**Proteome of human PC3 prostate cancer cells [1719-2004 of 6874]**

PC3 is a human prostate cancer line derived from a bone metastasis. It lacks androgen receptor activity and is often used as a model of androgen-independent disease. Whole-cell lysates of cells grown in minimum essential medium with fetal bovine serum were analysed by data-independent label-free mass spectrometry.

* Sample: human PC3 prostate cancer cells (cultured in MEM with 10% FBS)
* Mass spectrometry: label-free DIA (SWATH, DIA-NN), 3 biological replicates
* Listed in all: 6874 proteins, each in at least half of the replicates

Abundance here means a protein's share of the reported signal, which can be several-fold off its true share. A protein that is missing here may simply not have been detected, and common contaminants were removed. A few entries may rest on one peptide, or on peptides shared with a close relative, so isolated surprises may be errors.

| Rank | Gene name | Protein | Amount (ppm) | Detected in |
| --- | --- | --- | --- | --- |
| 1719 | EXOC1 | Exocyst complex component 1 | 90 | 3/3 |
| 1720 | MGAT2 | Alpha-1,6-mannosyl-glycoprotein 2-beta-N-acetylglucosaminyltransferase | 90 | 3/3 |
| 1721 | GLG1 | Golgi apparatus protein 1 | 90 | 3/3 |
| 1722 | FIS1 | Mitochondrial fission 1 protein | 90 | 3/3 |
| 1723 | HMGCL | Hydroxymethylglutaryl-CoA lyase, mitochondrial | 90 | 3/3 |
| 1724 | NDUFA6 | NADH dehydrogenase [ubiquinone] 1 alpha subcomplex subunit 6 | 90 | 3/3 |
| 1725 | PRKAG1 | 5'-AMP-activated protein kinase subunit gamma-1 | 89 | 3/3 |
| 1726 | CLUH | Clustered mitochondria protein homolog | 89 | 3/3 |
| 1727 | MCM4 | DNA replication licensing factor MCM4 | 89 | 3/3 |
| 1728 | TBL2 | Transducin beta-like protein 2 | 89 | 3/3 |
| 1729 | SPRY4 | Protein sprouty homolog 4 | 89 | 3/3 |
| 1730 | LAMTOR3 | Ragulator complex protein LAMTOR3 | 89 | 3/3 |
| 1731 | MRPS34 | Small ribosomal subunit protein mS34 | 89 | 3/3 |
| 1732 | CARHSP1 | Calcium-regulated heat-stable protein 1 | 89 | 3/3 |
| 1733 | TSFM | Elongation factor Ts, mitochondrial | 89 | 3/3 |
| 1734 | TIMM13 | Mitochondrial import inner membrane translocase subunit Tim13 | 89 | 3/3 |
| 1735 | PLPP3 | Phospholipid phosphatase 3 | 89 | 3/3 |
| 1736 | SLC25A20 | Mitochondrial carnitine/acylcarnitine carrier protein | 89 | 3/3 |
| 1737 | NTPCR | Cancer-related nucleoside-triphosphatase | 89 | 3/3 |
| 1738 | NACC1 | Nucleus accumbens-associated protein 1 | 88 | 3/3 |
| 1739 | ANKRD28 | Serine/threonine-protein phosphatase 6 regulatory ankyrin repeat subunit A | 88 | 3/3 |
| 1740 | ACADS | Short-chain specific acyl-CoA dehydrogenase, mitochondrial | 88 | 3/3 |
| 1741 | VPS36 | Vacuolar protein-sorting-associated protein 36 | 88 | 3/3 |
| 1742 | PMM2 | Phosphomannomutase 2 | 88 | 3/3 |
| 1743 | IGF2R | Cation-independent mannose-6-phosphate receptor | 88 | 3/3 |
| 1744 | CHMP3 | Charged multivesicular body protein 3 | 88 | 3/3 |
| 1745 | MRPL17 | Large ribosomal subunit protein bL17m | 88 | 3/3 |
| 1746 | RAB35 | Ras-related protein Rab-35 | 88 | 3/3 |
| 1747 | CCDC50 | Coiled-coil domain-containing protein 50 | 88 | 3/3 |
| 1748 | PKP1 | Plakophilin-1 | 88 | 3/3 |
| 1749 | KPNA3 | Importin subunit alpha-4 | 88 | 3/3 |
| 1750 | CPVL | Probable serine carboxypeptidase CPVL | 88 | 3/3 |
| 1751 | RNF213 | E3 ubiquitin-protein ligase RNF213 | 88 | 3/3 |
| 1752 | PEF1 | Peflin | 88 | 3/3 |
| 1753 | GLTP | Glycolipid transfer protein | 88 | 3/3 |
| 1754 | RTCA | RNA 3'-terminal phosphate cyclase | 87 | 3/3 |
| 1755 | TRAPPC5 | Trafficking protein particle complex subunit 5 | 87 | 3/3 |
| 1756 | MRPS16 | Small ribosomal subunit protein bS16m | 87 | 3/3 |
| 1757 | ADSL | Adenylosuccinate lyase | 87 | 3/3 |
| 1758 | TBCD | Tubulin-specific chaperone D | 87 | 3/3 |
| 1759 | EXD2 | Exonuclease 3'-5' domain-containing protein 2 | 87 | 3/3 |
| 1760 | MAVS | Mitochondrial antiviral-signaling protein | 87 | 3/3 |
| 1761 | BCKDHA | 2-oxoisovalerate dehydrogenase subunit alpha, mitochondrial | 87 | 3/3 |
| 1762 | HCCS | Holocytochrome c-type synthase | 87 | 3/3 |
| 1763 | SON | Protein SON | 87 | 3/3 |
| 1764 | NPC1 | NPC intracellular cholesterol transporter 1 | 87 | 3/3 |
| 1765 | BRIX1 | Ribosome biogenesis protein BRX1 homolog | 87 | 3/3 |
| 1766 | NAA15 | N-alpha-acetyltransferase 15, NatA auxiliary subunit | 87 | 3/3 |
| 1767 | RDH14 | Retinol dehydrogenase 14 | 87 | 3/3 |
| 1768 | PTRH2 | Peptidyl-tRNA hydrolase 2, mitochondrial | 86 | 3/3 |
| 1769 | NAA25 | N-alpha-acetyltransferase 25, NatB auxiliary subunit | 86 | 3/3 |
| 1770 | LSS | Lanosterol synthase | 86 | 3/3 |
| 1771 | RCN3 | Reticulocalbin-3 | 86 | 3/3 |
| 1772 | UBR4 | E3 ubiquitin-protein ligase UBR4 | 86 | 3/3 |
| 1773 | MCM2 | DNA replication licensing factor MCM2 | 86 | 3/3 |
| 1774 | DFFA | DNA fragmentation factor subunit alpha | 86 | 3/3 |
| 1775 | SPTBN2 | Spectrin beta chain, non-erythrocytic 2 | 86 | 3/3 |
| 1776 | SPR | Sepiapterin reductase | 86 | 3/3 |
| 1777 | SDHC | Succinate dehydrogenase cytochrome b560 subunit, mitochondrial | 86 | 3/3 |
| 1778 | SF3A2 | Splicing factor 3A subunit 2 | 86 | 3/3 |
| 1779 | UBA3 | NEDD8-activating enzyme E1 catalytic subunit | 85 | 3/3 |
| 1780 | IGBP1 | Immunoglobulin-binding protein 1 | 85 | 3/3 |
| 1781 | PPM1A | Protein phosphatase 1A | 85 | 3/3 |
| 1782 | MCM6 | DNA replication licensing factor MCM6 | 85 | 3/3 |
| 1783 | PFKFB2 | 6-phosphofructo-2-kinase/fructose-2,6-bisphosphatase 2 | 85 | 3/3 |
| 1784 | NUDCD2 | NudC domain-containing protein 2 | 85 | 3/3 |
| 1785 | ECPAS | Proteasome adapter and scaffold protein ECM29 | 85 | 3/3 |
| 1786 | DCUN1D1 | DCN1-like protein 1 | 85 | 3/3 |
| 1787 | CCS | Copper chaperone for superoxide dismutase | 85 | 3/3 |
| 1788 | CUL4B | Cullin-4B | 85 | 3/3 |
| 1789 | MACROH2A1 | Core histone macro-H2A.1 | 85 | 3/3 |
| 1790 | RBBP4 | Histone-binding protein RBBP4 | 85 | 3/3 |
| 1791 | MINK1 | Misshapen-like kinase 1 | 85 | 3/3 |
| 1792 | AAMP | Angio-associated migratory cell protein | 85 | 3/3 |
| 1793 | TMX4 | Thioredoxin-related transmembrane protein 4 | 85 | 3/3 |
| 1794 | BCL2L11 | Bcl-2-like protein 11 | 85 | 2/3 |
| 1795 | MRPL37 | Large ribosomal subunit protein mL37 | 85 | 3/3 |
| 1796 | MRPL45 | Large ribosomal subunit protein mL45 | 85 | 3/3 |
| 1797 | STOML2 | Stomatin-like protein 2, mitochondrial | 85 | 3/3 |
| 1798 | VAMP7 | Vesicle-associated membrane protein 7 | 84 | 3/3 |
| 1799 | NFS1 | Cysteine desulfurase | 84 | 3/3 |
| 1800 | PRKAA1 | 5'-AMP-activated protein kinase catalytic subunit alpha-1 | 84 | 3/3 |
| 1801 | SMARCC2 | SWI/SNF complex subunit SMARCC2 | 84 | 3/3 |
| 1802 | EIF3M | Eukaryotic translation initiation factor 3 subunit M | 84 | 3/3 |
| 1803 | NT5DC3 | 5'-nucleotidase domain-containing protein 3 | 84 | 3/3 |
| 1804 | MEMO1 | Protein MEMO1 | 84 | 3/3 |
| 1805 | TK1 | Thymidine kinase, cytosolic | 84 | 3/3 |
| 1806 | PLCB3 | 1-phosphatidylinositol 4,5-bisphosphate phosphodiesterase beta-3 | 84 | 3/3 |
| 1807 | CHCHD3 | MICOS complex subunit MIC19 | 84 | 3/3 |
| 1808 | FBP1 | Fructose-1,6-bisphosphatase 1 | 84 | 3/3 |
| 1809 | DBNL | Drebrin-like protein | 84 | 3/3 |
| 1810 | ALDH4A1 | Delta-1-pyrroline-5-carboxylate dehydrogenase, mitochondrial | 84 | 3/3 |
| 1811 | SIRT5 | NAD-dependent protein deacylase sirtuin-5, mitochondrial | 84 | 3/3 |
| 1812 | CERS6 | Ceramide synthase 6 | 84 | 3/3 |
| 1813 | TMEM167A | Protein kish-A | 84 | 3/3 |
| 1814 | GOLPH3L | Golgi phosphoprotein 3-like | 84 | 3/3 |
| 1815 | COL6A2 | Collagen alpha-2(VI) chain | 84 | 3/3 |
| 1816 | SEC16A | Protein transport protein Sec16A | 84 | 3/3 |
| 1817 | ATP6V1G1 | V-type proton ATPase subunit G 1 | 84 | 3/3 |
| 1818 | ATG3 | Ubiquitin-like-conjugating enzyme ATG3 | 83 | 3/3 |
| 1819 | REEP5 | Receptor expression-enhancing protein 5 | 83 | 3/3 |
| 1820 | ADGRE5 | Adhesion G protein-coupled receptor E5 | 83 | 3/3 |
| 1821 | ERI3 | ERI1 exoribonuclease 3 | 83 | 3/3 |
| 1822 | FUCA1 | Tissue alpha-L-fucosidase | 83 | 3/3 |
| 1823 | DNAJA2 | DnaJ homolog subfamily A member 2 | 83 | 3/3 |
| 1824 | BCAT2 | Branched-chain-amino-acid aminotransferase, mitochondrial | 83 | 3/3 |
| 1825 | HLA-B | HLA class I histocompatibility antigen, B alpha chain | 83 | 3/3 |
| 1826 | RABL3 | Rab-like protein 3 | 83 | 3/3 |
| 1827 | COLGALT1 | Procollagen galactosyltransferase 1 | 83 | 3/3 |
| 1828 | PC | Pyruvate carboxylase, mitochondrial | 83 | 3/3 |
| 1829 | CSRP1 | Cysteine and glycine-rich protein 1 | 83 | 3/3 |
| 1830 | ACSS2 | Acetyl-coenzyme A synthetase, cytoplasmic | 83 | 3/3 |
| 1831 | ARG2 | Arginase-2, mitochondrial | 83 | 3/3 |
| 1832 | YTHDF3 | YTH domain-containing family protein 3 | 83 | 3/3 |
| 1833 | PACSIN2 | Protein kinase C and casein kinase substrate in neurons protein 2 | 83 | 3/3 |
| 1834 | ACAD9 | Complex I assembly factor ACAD9, mitochondrial | 82 | 3/3 |
| 1835 | LETM1 | Mitochondrial proton/calcium exchanger protein | 82 | 3/3 |
| 1836 | AGL | Glycogen debranching enzyme | 82 | 3/3 |
| 1837 | CUL3 | Cullin-3 | 82 | 3/3 |
| 1838 | LARP1 | La-related protein 1 | 82 | 3/3 |
| 1839 | DDX42 | ATP-dependent RNA helicase DDX42 | 82 | 3/3 |
| 1840 | EIF2AK2 | Interferon-induced, double-stranded RNA-activated protein kinase | 82 | 3/3 |
| 1841 | YIPF3 | Protein YIPF3 | 82 | 3/3 |
| 1842 | MLKL | Mixed lineage kinase domain-like protein | 82 | 3/3 |
| 1843 | GET4 | Golgi to ER traffic protein 4 homolog | 82 | 3/3 |
| 1844 | ARAF | Serine/threonine-protein kinase A-Raf | 82 | 3/3 |
| 1845 | POLR2B | DNA-directed RNA polymerase II subunit RPB2 | 82 | 3/3 |
| 1846 | RRP12 | RRP12-like protein | 82 | 3/3 |
| 1847 | STRN3 | Striatin-3 | 82 | 3/3 |
| 1848 | CERS2 | Ceramide synthase 2 | 81 | 3/3 |
| 1849 | MOXD1 | DBH-like monooxygenase protein 1 | 81 | 3/3 |
| 1850 | CCAR1 | Cell division cycle and apoptosis regulator protein 1 | 81 | 3/3 |
| 1851 | RAMAC | RNA guanine-N7 methyltransferase activating subunit | 81 | 3/3 |
| 1852 | VAMP8 | Vesicle-associated membrane protein 8 | 81 | 3/3 |
| 1853 | DNAJA3 | DnaJ homolog subfamily A member 3, mitochondrial | 81 | 3/3 |
| 1854 | SEC63 | Translocation protein SEC63 homolog | 81 | 3/3 |
| 1855 | MTHFD2 | Bifunctional methylenetetrahydrofolate dehydrogenase/cyclohydrolase, mitochondrial | 81 | 3/3 |
| 1856 | SMCHD1 | Structural maintenance of chromosomes flexible hinge domain-containing protein 1 | 81 | 3/3 |
| 1857 | PMPCA | Mitochondrial-processing peptidase subunit alpha | 81 | 3/3 |
| 1858 | TSNAX | Translin-associated protein X | 81 | 3/3 |
| 1859 | VPS18 | Vacuolar protein sorting-associated protein 18 homolog | 81 | 3/3 |
| 1860 | CSTF2 | Cleavage stimulation factor subunit 2 | 81 | 3/3 |
| 1861 | PTDSS1 | Phosphatidylserine synthase 1 | 81 | 3/3 |
| 1862 | OCIAD2 | OCIA domain-containing protein 2 | 81 | 3/3 |
| 1863 | MTREX | Exosome RNA helicase MTR4 | 80 | 3/3 |
| 1864 | LARS2 | Leucine--tRNA ligase, mitochondrial | 80 | 3/3 |
| 1865 | METAP1 | Methionine aminopeptidase 1 | 80 | 3/3 |
| 1866 | LSM7 | U6 snRNA-associated Sm-like protein LSm7 | 80 | 3/3 |
| 1867 | SLC7A5 | Large neutral amino acids transporter small subunit 1 | 80 | 3/3 |
| 1868 | PPP2R5E | Serine/threonine-protein phosphatase 2A 56 kDa regulatory subunit epsilon isoform | 80 | 3/3 |
| 1869 | PIGU | GPI-anchor transamidase component PIGU | 80 | 3/3 |
| 1870 | HSPA13 | Heat shock 70 kDa protein 13 | 80 | 3/3 |
| 1871 | SMC1A | Structural maintenance of chromosomes protein 1A | 80 | 3/3 |
| 1872 | SH3GL1 | Endophilin-A2 | 80 | 3/3 |
| 1873 | PCK2 | Phosphoenolpyruvate carboxykinase [GTP], mitochondrial | 80 | 3/3 |
| 1874 | SEPTIN6 | Septin-6 | 80 | 3/3 |
| 1875 | LZIC | Protein LZIC | 80 | 3/3 |
| 1876 | MBNL1 | Muscleblind-like protein 1 | 80 | 3/3 |
| 1877 | GMPR2 | GMP reductase 2 | 80 | 3/3 |
| 1878 | IST1 | IST1 homolog | 80 | 3/3 |
| 1879 | QTRT1 | Queuine tRNA-ribosyltransferase catalytic subunit 1 | 80 | 3/3 |
| 1880 | RBM12 | RNA-binding protein 12 | 80 | 3/3 |
| 1881 | TMEM87A | Transmembrane protein 87A | 80 | 3/3 |
| 1882 | AGPAT1 | 1-acyl-sn-glycerol-3-phosphate acyltransferase alpha | 80 | 3/3 |
| 1883 | FIP1L1 | Pre-mRNA 3'-end-processing factor FIP1 | 80 | 3/3 |
| 1884 | WBP11 | WW domain-binding protein 11 | 80 | 3/3 |
| 1885 | MSH2 | DNA mismatch repair protein Msh2 | 80 | 3/3 |
| 1886 | WDHD1 | WD repeat and HMG-box DNA-binding protein 1 | 80 | 3/3 |
| 1887 | FAM98A | Protein FAM98A | 79 | 3/3 |
| 1888 | TEX264 | Testis-expressed protein 264 | 79 | 3/3 |
| 1889 | DHCR24 | Delta(24)-sterol reductase | 79 | 3/3 |
| 1890 | SSH3 | Protein phosphatase Slingshot homolog 3 | 79 | 3/3 |
| 1891 | RHOG | Rho-related GTP-binding protein RhoG | 79 | 3/3 |
| 1892 | URGCP | Up-regulator of cell proliferation | 79 | 3/3 |
| 1893 | LNPK | Endoplasmic reticulum junction formation protein lunapark | 79 | 3/3 |
| 1894 | UNC45A | Protein unc-45 homolog A | 79 | 3/3 |
| 1895 | MROH1 | Maestro heat-like repeat-containing protein family member 1 | 79 | 3/3 |
| 1896 | NDUFV1 | NADH dehydrogenase [ubiquinone] flavoprotein 1, mitochondrial | 79 | 3/3 |
| 1897 | HMGN1 | Non-histone chromosomal protein HMG-14 | 79 | 3/3 |
| 1898 | IFT27 | Intraflagellar transport protein 27 homolog | 79 | 3/3 |
| 1899 | AASDHPPT | L-aminoadipate-semialdehyde dehydrogenase-phosphopantetheinyl transferase | 79 | 3/3 |
| 1900 | PPP1R14B | Protein phosphatase 1 regulatory subunit 14B | 79 | 3/3 |
| 1901 | RRAGA | Ras-related GTP-binding protein A | 79 | 3/3 |
| 1902 | MAPK3 | Mitogen-activated protein kinase 3 | 79 | 3/3 |
| 1903 | IPO9 | Importin-9 | 79 | 3/3 |
| 1904 | G3BP2 | Ras GTPase-activating protein-binding protein 2 | 79 | 3/3 |
| 1905 | TIGAR | Fructose-2,6-bisphosphatase TIGAR | 79 | 3/3 |
| 1906 | TPP2 | Tripeptidyl-peptidase 2 | 79 | 3/3 |
| 1907 | ZFPL1 | Zinc finger protein-like 1 | 78 | 3/3 |
| 1908 | ADO | 2-aminoethanethiol dioxygenase | 78 | 3/3 |
| 1909 | SCAMP2 | Secretory carrier-associated membrane protein 2 | 78 | 3/3 |
| 1910 | ACAA1 | 3-ketoacyl-CoA thiolase, peroxisomal | 78 | 3/3 |
| 1911 | KPNA6 | Importin subunit alpha-7 | 78 | 3/3 |
| 1912 | GOLGA3 | Golgin subfamily A member 3 | 78 | 3/3 |
| 1913 | UPP1 | Uridine phosphorylase 1 | 78 | 3/3 |
| 1914 | FAM210A | Protein FAM210A | 78 | 3/3 |
| 1915 | CANT1 | Soluble calcium-activated nucleotidase 1 | 78 | 3/3 |
| 1916 | ITPA | Inosine triphosphate pyrophosphatase | 78 | 3/3 |
| 1917 | SMARCA5 | SWI/SNF-related matrix-associated actin-dependent regulator of chromatin subfamily A member 5 | 78 | 3/3 |
| 1918 | TJP2 | Tight junction protein 2 | 78 | 3/3 |
| 1919 | CASKIN2 | Caskin-2 | 78 | 3/3 |
| 1920 | ADI1 | Acireductone dioxygenase | 78 | 3/3 |
| 1921 | PPP4R1 | Serine/threonine-protein phosphatase 4 regulatory subunit 1 | 78 | 3/3 |
| 1922 | CDV3 | Protein CDV3 homolog | 78 | 3/3 |
| 1923 | TRAPPC4 | Trafficking protein particle complex subunit 4 | 78 | 3/3 |
| 1924 | TMEM41B | Transmembrane protein 41B | 78 | 3/3 |
| 1925 | MYO5A | Unconventional myosin-Va | 78 | 3/3 |
| 1926 | F11R | Junctional adhesion molecule A | 78 | 3/3 |
| 1927 | SGTA | Small glutamine-rich tetratricopeptide repeat-containing protein alpha | 78 | 3/3 |
| 1928 | UBE2H | Ubiquitin-conjugating enzyme E2 H | 78 | 3/3 |
| 1929 | ALG8 | Dolichyl pyrophosphate Glc1Man9GlcNAc2 alpha-1,3-glucosyltransferase | 78 | 3/3 |
| 1930 | UBE4A | Ubiquitin conjugation factor E4 A | 78 | 3/3 |
| 1931 | POLR2E | DNA-directed RNA polymerases I, II, and III subunit RPABC1 | 78 | 3/3 |
| 1932 | GBF1 | Golgi-specific brefeldin A-resistance guanine nucleotide exchange factor 1 | 78 | 3/3 |
| 1933 | TACO1 | Translational activator of cytochrome c oxidase 1 | 77 | 3/3 |
| 1934 | SIGMAR1 | Sigma non-opioid intracellular receptor 1 | 77 | 3/3 |
| 1935 | RABGGTA | Geranylgeranyl transferase type-2 subunit alpha | 77 | 3/3 |
| 1936 | C11orf54 | Ester hydrolase C11orf54 | 77 | 3/3 |
| 1937 | KPNA4 | Importin subunit alpha-3 | 77 | 3/3 |
| 1938 | ICAM1 | Intercellular adhesion molecule 1 | 77 | 3/3 |
| 1939 | PRPSAP2 | Phosphoribosyl pyrophosphate synthase-associated protein 2 | 77 | 3/3 |
| 1940 | DDX21 | Nucleolar RNA helicase 2 | 77 | 3/3 |
| 1941 | PDCD10 | Programmed cell death protein 10 | 77 | 3/3 |
| 1942 | UCHL5 | Ubiquitin carboxyl-terminal hydrolase isozyme L5 | 77 | 3/3 |
| 1943 | WDR82 | WD repeat-containing protein 82 | 77 | 3/3 |
| 1944 | DRG1 | Developmentally-regulated GTP-binding protein 1 | 77 | 3/3 |
| 1945 | NCKAP1 | Nck-associated protein 1 | 77 | 3/3 |
| 1946 | WASHC5 | WASH complex subunit 5 | 77 | 3/3 |
| 1947 | MTA2 | Metastasis-associated protein MTA2 | 77 | 3/3 |
| 1948 | LRP1 | Prolow-density lipoprotein receptor-related protein 1 | 77 | 3/3 |
| 1949 | FKBP8 | Peptidyl-prolyl cis-trans isomerase FKBP8 | 77 | 3/3 |
| 1950 | COQ8A | Atypical kinase COQ8A, mitochondrial | 77 | 3/3 |
| 1951 | MYH10 | Myosin-10 | 77 | 3/3 |
| 1952 | RAB9A | Ras-related protein Rab-9A | 77 | 3/3 |
| 1953 | MAPKAPK2 | MAP kinase-activated protein kinase 2 | 77 | 3/3 |
| 1954 | PITHD1 | PITH domain-containing protein 1 | 77 | 3/3 |
| 1955 | RANBP2 | E3 SUMO-protein ligase RanBP2 | 76 | 3/3 |
| 1956 | TARS2 | Threonine--tRNA ligase, mitochondrial | 76 | 3/3 |
| 1957 | MT-ND1 | NADH-ubiquinone oxidoreductase chain 1 | 76 | 3/3 |
| 1958 | COG5 | Conserved oligomeric Golgi complex subunit 5 | 76 | 3/3 |
| 1959 | OGA | Protein O-GlcNAcase | 76 | 3/3 |
| 1960 | THOP1 | Thimet oligopeptidase | 76 | 3/3 |
| 1961 | SLC38A2 | Sodium-coupled neutral amino acid symporter 2 | 76 | 3/3 |
| 1962 | PLEKHF2 | Pleckstrin homology domain-containing family F member 2 | 76 | 3/3 |
| 1963 | ATP6V1H | V-type proton ATPase subunit H | 76 | 3/3 |
| 1964 | TOR1AIP1 | Torsin-1A-interacting protein 1 | 76 | 3/3 |
| 1965 | CDIPT | CDP-diacylglycerol--inositol 3-phosphatidyltransferase | 76 | 3/3 |
| 1966 | RPS6KA5 | Ribosomal protein S6 kinase alpha-5 | 76 | 3/3 |
| 1967 | NAPG | Gamma-soluble NSF attachment protein | 76 | 3/3 |
| 1968 | TM9SF3 | Transmembrane 9 superfamily member 3 | 76 | 3/3 |
| 1969 | RNMT | mRNA cap guanine-N(7) methyltransferase | 76 | 3/3 |
| 1970 | PRRC2C | Protein PRRC2C | 76 | 3/3 |
| 1971 | EXOC7 | Exocyst complex component 7 | 75 | 3/3 |
| 1972 | TMPO | Lamina-associated polypeptide 2, isoform alpha | 75 | 3/3 |
| 1973 | ACAT2 | Acetyl-CoA acetyltransferase, cytosolic | 75 | 3/3 |
| 1974 | SAP130 | Histone deacetylase complex subunit SAP130 | 75 | 3/3 |
| 1975 | PPP2R5D | Serine/threonine-protein phosphatase 2A 56 kDa regulatory subunit delta isoform | 75 | 3/3 |
| 1976 | HDGFL2 | Hepatoma-derived growth factor-related protein 2 | 75 | 3/3 |
| 1977 | APOO | MICOS complex subunit MIC26 | 75 | 3/3 |
| 1978 | HSP90AB4P | Putative heat shock protein HSP 90-beta 4 | 75 | 3/3 |
| 1979 | GTF3C2 | General transcription factor 3C polypeptide 2 | 75 | 3/3 |
| 1980 | IDH3G | Isocitrate dehydrogenase [NAD] subunit gamma, mitochondrial | 75 | 3/3 |
| 1981 | DTNBP1 | Dysbindin | 75 | 3/3 |
| 1982 | MACROD1 | ADP-ribose glycohydrolase MACROD1 | 75 | 3/3 |
| 1983 | POTEJ | POTE ankyrin domain family member J | 75 | 3/3 |
| 1984 | UCHL3 | Ubiquitin carboxyl-terminal hydrolase isozyme L3 | 75 | 3/3 |
| 1985 | MRPL23 | Large ribosomal subunit protein uL23m | 75 | 3/3 |
| 1986 | SCAMP4 | Secretory carrier-associated membrane protein 4 | 75 | 3/3 |
| 1987 | RAB5C | Ras-related protein Rab-5C | 74 | 3/3 |
| 1988 | NDUFS5 | NADH dehydrogenase [ubiquinone] iron-sulfur protein 5 | 74 | 3/3 |
| 1989 | NUP160 | Nuclear pore complex protein Nup160 | 74 | 3/3 |
| 1990 | NOC2L | Nucleolar complex protein 2 homolog | 74 | 3/3 |
| 1991 | GEMIN5 | Gem-associated protein 5 | 74 | 3/3 |
| 1992 | NPC2 | NPC intracellular cholesterol transporter 2 | 74 | 3/3 |
| 1993 | PLCG1 | 1-phosphatidylinositol 4,5-bisphosphate phosphodiesterase gamma-1 | 74 | 3/3 |
| 1994 | RRP9 | U3 small nucleolar RNA-interacting protein 2 | 74 | 3/3 |
| 1995 | RNF20 | E3 ubiquitin-protein ligase BRE1A | 74 | 3/3 |
| 1996 | DPP4 | Dipeptidyl peptidase 4 | 74 | 3/3 |
| 1997 | SNRNP40 | U5 small nuclear ribonucleoprotein 40 kDa protein | 74 | 3/3 |
| 1998 | ABRACL | Costars family protein ABRACL | 74 | 3/3 |
| 1999 | PTGFRN | Prostaglandin F2 receptor negative regulator | 74 | 3/3 |
| 2000 | DCXR | L-xylulose reductase | 74 | 3/3 |
| 2001 | VKORC1L1 | Vitamin K epoxide reductase complex subunit 1-like protein 1 | 74 | 3/3 |
| 2002 | LRRK1 | Leucine-rich repeat serine/threonine-protein kinase 1 | 74 | 3/3 |
| 2003 | MUC5B | Mucin-5B | 74 | 3/3 |
| 2004 | REEP3 | Receptor expression-enhancing protein 3 | 73 | 3/3 |